**conserved Plasmodium protein, unknown function (PBANKA_1320200), Plasmodium berghei**

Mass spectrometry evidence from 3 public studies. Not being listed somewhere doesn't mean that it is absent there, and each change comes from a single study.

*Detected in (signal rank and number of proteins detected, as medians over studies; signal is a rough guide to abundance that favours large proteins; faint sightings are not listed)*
• schizonts; #720 of 1800 (1 study)
• zygotes; #590 of 1200 (1 study)

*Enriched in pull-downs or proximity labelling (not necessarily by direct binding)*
• mCherry-PP1c pull-down vs wild-type control pull-down [anti-RFP pull-downs from Plasmodium berghei ANKA gametocytes]: 6-fold (n=5)